CYP19-2 Peptidyl-prolyl cis-trans isomerase CYP19-2 in Arabidopsis thaliana

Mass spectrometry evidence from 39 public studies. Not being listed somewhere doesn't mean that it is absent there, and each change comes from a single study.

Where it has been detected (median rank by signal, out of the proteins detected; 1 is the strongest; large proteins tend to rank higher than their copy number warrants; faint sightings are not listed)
- mature pollen  #110 of 3700 (1 study)
- shoot  #450 of 4400 (5 studies, 140 to 2200)
- leaf epidermis  #600 of 3700 (1 study)
- rosette  #840 of 3100 (4 studies, 760 to 1100)
- cell suspension culture  #1000 of 4800 (1 study)
- seedling (Arabidopsis thaliana with Actinacidiphila bryophytorum)  #820 of 2400 (1 study)
- cultured cells  #1400 of 3500 (3 studies, 31 to 1600)
- seedling (Arabidopsis thaliana with Actinacidiphila cocklensis)  #1200 of 2400 (1 study)
- seedling  #1700 of 4800 (10 studies, middle half 1100 to 2800)
- whole plant  #2000 of 4900 (3 studies, 1500 to 2200)
- leaf  #1800 of 3000 (7 studies, 230 to 2600)
- dry seed  #1700 of 2800 (1 study)
- root  #2800 of 6600 (3 studies, 170 to 5400)
- leaf epidermis (Arabidopsis thaliana with Fusarium graminearum)  #2500 of 3600 (1 study)
- seed  #3900 of 7800 (1 study)

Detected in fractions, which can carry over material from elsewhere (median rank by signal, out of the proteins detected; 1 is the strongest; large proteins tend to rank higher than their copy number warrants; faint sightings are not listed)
- cell suspension culture, soluble fraction  #480 of 6000 (1 study)
- hypocotyl, cytosol  #780 of 2900 (1 study)

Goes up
- Arabidopsis thaliana cell suspension cultures | light-grown vs dark-grown | 1.5x (n=4)
- Arabidopsis thaliana plants | carbon starvation vs control with carbon, in atg7 knockout | 1.5x (n=4)

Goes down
- Arabidopsis thaliana suspension cell cultures | phosphite vs phosphate-starved | 1.5x (n=4)
- seedlings of Arabidopsis thaliana Col-0 | clpc1 mutant vs wild type | 1.8x (n=3)
- shoots of Arabidopsis thaliana seedlings | 48 h phosphate resupply vs continued phosphate starvation | 2.1x (n=4)

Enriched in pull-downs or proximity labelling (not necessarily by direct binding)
- anti-GFP pull-downs from nuclear extracts of induced inflorescences of Arabidopsis thaliana pSPL:SPL-GFP pAP1:AP1-GR ap1 cal plants at 9 days after induction vs nuclear extracts of induced inflorescences of Arabidopsis thaliana pSPL:SPL-GFP pAP1:AP1-GR ap1 cal plants at 9 days after induction | SPL-GFP anti-GFP pull-down vs input | 12x (n=4)